## LOC100147364, 2-iminobutanoate/2-iminopropanoate deaminase in Equus caballus

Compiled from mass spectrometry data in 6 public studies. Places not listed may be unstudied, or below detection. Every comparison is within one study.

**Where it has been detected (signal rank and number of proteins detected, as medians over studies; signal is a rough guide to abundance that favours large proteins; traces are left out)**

  articular cartilage: rank 790 of 3000 (1 study)
  left atrium: rank 1300 of 2800 (2 studies, 920 to 1800)
  endometrium: rank 1200 of 2000 (1 study)
  left ventricle: rank 1500 of 2700 (1 study)
  right atrium: rank 1700 of 3000 (1 study)
  superficial digital flexor tendon: rank 2100 of 4600 (1 study)
  myofibroblasts: rank 1800 of 3200 (1 study)
  deep digital flexor tendon: rank 2100 of 3900 (1 study)
  common digital extensor tendon: rank 2200 of 3800 (1 study)